Homo sapiens CLIP3, CAP-Gly domain-containing linker protein 3 [Q96DZ5]

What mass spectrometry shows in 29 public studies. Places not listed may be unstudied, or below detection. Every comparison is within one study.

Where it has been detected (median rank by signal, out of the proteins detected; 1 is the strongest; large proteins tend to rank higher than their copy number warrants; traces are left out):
- prefrontal cortex  no. 2000 of 8500 (1 study)
- HFFF-TERT fibroblasts (Homo sapiens with human cytomegalovirus)  no. 3000 of 7300 (1 study)
- white matter  no. 3200 of 6900 (1 study)
- cerebral cortex  no. 2900 of 5500 (2 studies, 2500 to 3200)
- cortical organoids  no. 3000 of 6100 (1 study)
- substantia nigra  no. 3000 of 5000 (2 studies, 2800 to 3100)
- cerebral organoids  no. 3700 of 7800 (1 study)
- hippocampus  no. 3000 of 4700 (2 studies, 2500 to 3500)
- brain  no. 3500 of 6300 (1 study)
- entorhinal cortex  no. 3100 of 4800 (1 study)
- temporal cortex  no. 3300 of 4800 (2 studies, 2900 to 3700)
- CA1 region of hippocampus  no. 3500 of 5300 (1 study)
- perirhinal cortex  no. 3400 of 4900 (1 study)
- IMR-90 cells  no. 4900 of 8800 (1 study)
- iPSC-derived dopaminergic neurons  no. 5100 of 8800 (1 study)
- hippocampal graft (Homo sapiens with Mus musculus)  no. 4800 of 7600 (1 study)
- iPSC-derived neuronal cells  no. 5300 of 7600 (1 study)
- medulloblastoma  no. 5600 of 8200 (1 study)
- medulloblastoma tumor  no. 5700 of 8300 (1 study)

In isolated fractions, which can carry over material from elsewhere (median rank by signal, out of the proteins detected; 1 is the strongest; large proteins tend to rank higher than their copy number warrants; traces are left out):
- angular gyrus, sarkosyl-insoluble fraction  no. 1800 of 7500 (1 study)

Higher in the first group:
- day 43 vs day 0 of differentiation [human cerebral organoids derived from stem cells]: 2x (n=4)
- day 120 vs day 0 of differentiation [human cerebral organoids derived from stem cells]: 2.2x (n=4)
- cortical organoids (IDMA medium) vs undifferentiated iPSCs [10-week cortical organoids differentiated from human induced pluripotent stem cells vs human induced pluripotent stem cells (UCLiOO017-A-1 line)]: quantified only in IDMA organoid (n=3)
- cortical organoids (BrainPhys medium) vs undifferentiated iPSCs [10-week cortical organoids differentiated from human induced pluripotent stem cells vs human induced pluripotent stem cells (UCLiOO017-A-1 line)]: quantified only in BrainPhys organoid (n=3)
- 14 days of differentiation (PBS) vs undifferentiated [human neural stem cells differentiated in culture for 14 days vs human neural stem cells in culture]: 4.3x (n=3)
- MG132 (from 2 h after infection) vs no MG132, in vaccinia virus infection at 12 h [human HFFF-TERT fibroblasts]: 4.7x (n=3)
- 8 uM Bortezomib (4 h) vs untreated, proliferative cells [human IMR90 lung fibroblasts]: 3.3x (n=4)
- 8 uM Bortezomib (4 h) vs untreated, senescent cells [human IMR90 lung fibroblasts]: 3.5x (n=4)
- day 7 of neuronal induction vs undifferentiated iPSCs [human iPSC-derived cells carrying doxycycline-inducible NGN2, cultured feeder-free]: quantified only in Day 7 neurons (n=3)
- day 14 of neuronal induction vs undifferentiated iPSCs [human iPSC-derived cells carrying doxycycline-inducible NGN2, cultured feeder-free]: quantified only in Day 14 neurons (n=3)
- day 3 of neuronal differentiation vs undifferentiated iPSCs [human KOLF2.1J iPSCs differentiated into neurons in culture]: 2.4x (n=5)
- day 7 of neuronal differentiation vs undifferentiated iPSCs [human KOLF2.1J iPSCs differentiated into neurons in culture]: 11x (n=5)
- day 10 of neuronal differentiation vs undifferentiated iPSCs [human KOLF2.1J iPSCs differentiated into neurons in culture]: 15x (n=5)
- day 14 of neuronal differentiation vs undifferentiated iPSCs [human KOLF2.1J iPSCs differentiated into neurons in culture]: 16x (n=5); this study has 2 more such comparisons
- day 3 vs day 0 of neuronal induction, 2D culture [human ReNcell neural stem cells differentiated into neurons]: 3.7x (n=2)
- day 8 vs day 0 of neuronal induction, 2D culture [human ReNcell neural stem cells differentiated into neurons]: 3.2x (n=2)
- day 18 vs day 0 of neuronal induction, 2D culture [human ReNcell neural stem cells differentiated into neurons]: 3x (n=2)
- day 3 vs day 0 of neuronal induction, 3D culture [human ReNcell neural stem cells differentiated into neurons]: 1.7x (n=2); this study has 2 more such comparisons
- TBXT-inhibiting DARPin D4 vs control DARPin E3_5, both with non-targeting sgRNA [human UM-Chor1 chordoma cells expressing Cas9]: 2.9x (n=3)

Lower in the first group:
- Inflachromene (5 days) vs untreated [proliferative early-passage human IMR90 lung fibroblasts]: 2x (n=3)
- HSV-1 (MOI 0.1, 5 days) vs mock infection [human iPSC-derived (KOLF2.1J) neurons differentiated for 21 days]: 2.3x (n=3)
- HSV-1 (MOI 1, 5 days) vs mock infection [human iPSC-derived (KOLF2.1J) neurons differentiated for 21 days]: 2.2x (n=3)

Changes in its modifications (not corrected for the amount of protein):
- S402 phosphorylation (Q96DZ5): 10% serum (10 min) vs untreated [human cardiac myocytes (HCM) in culture]: 1.7x lower (n=4)